# T22K7_10, Nicalin, Arabidopsis thaliana

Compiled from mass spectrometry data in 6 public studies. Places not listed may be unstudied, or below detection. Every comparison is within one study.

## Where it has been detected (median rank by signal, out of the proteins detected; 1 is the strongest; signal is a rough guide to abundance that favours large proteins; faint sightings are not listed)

* mature pollen; rank 670 of 3700 (1 study)
* seed; rank 1100 of 7800 (1 study)
* whole plant; rank 4800 of 10000 (1 study)

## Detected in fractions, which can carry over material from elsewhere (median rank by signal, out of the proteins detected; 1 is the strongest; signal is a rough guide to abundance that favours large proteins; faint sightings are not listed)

* inflorescence, nuclei-enriched extract; rank 330 of 3200 (1 study)
* seed, polysomes; rank 440 of 5300 (1 study)
* seed, monosomes; rank 1400 of 6300 (1 study)

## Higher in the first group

* simultaneous copper and iron deficiency vs control — rosette leaves of hydroponically grown Arabidopsis thaliana Col-0 plants — 1.7× (n=4)
* Cvi-0 vs Col-0, imbibed seeds, monosomal fraction — seeds of Arabidopsis thaliana accession Cvi-0 vs seeds of Arabidopsis thaliana accession Col-0 — 2.2× (n=3)